Title: Interaction partners of C-terminally truncated FOXL2 versus wild-type FOXL2 in human KGN granulosa cells

FOXL2 is a forkhead transcription factor of ovarian granulosa cells, with a DNA-binding domain near its N-terminal half and a C-terminal region thought to be needed for assembling productive transcriptional complexes. KGN granulosa-like cells expressing doxycycline-induced 3xFLAG-tagged FOXL2 lacking its C-terminus (ΔC) or the wild-type protein were subjected to anti-FLAG pull-down and the co-purifying proteins compared.

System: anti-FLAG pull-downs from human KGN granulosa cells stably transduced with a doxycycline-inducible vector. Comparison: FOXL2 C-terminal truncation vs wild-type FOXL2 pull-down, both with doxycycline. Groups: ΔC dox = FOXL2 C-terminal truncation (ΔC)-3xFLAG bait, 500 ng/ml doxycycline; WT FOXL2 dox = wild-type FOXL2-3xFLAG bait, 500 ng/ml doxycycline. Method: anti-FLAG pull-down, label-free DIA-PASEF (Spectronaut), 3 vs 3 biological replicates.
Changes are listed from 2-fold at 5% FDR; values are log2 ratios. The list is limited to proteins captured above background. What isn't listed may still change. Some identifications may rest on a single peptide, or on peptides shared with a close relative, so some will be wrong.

Of 2576 proteins compared, none was higher and 2 lower in “ΔC dox” than in “WT FOXL2 dox”.

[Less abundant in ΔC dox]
symbol,name,log2 fold change,same direction in
USP9X,Ubiquitin carboxyl-terminal hydrolase 9X,-3.0,3/3
PPP2R2A,Serine/threonine-protein phosphatase 2A 55 kDa regulatory subunit B alpha isoform,-2.6,3/3

The deubiquitinase USP9X and the PP2A regulatory subunit PPP2R2A co-purify less with the truncated protein. This suggests both may depend on the C-terminal region for their association. Most chromatin and transcription-factor partners of the wild-type bait were not among the proteins reduced at the threshold used.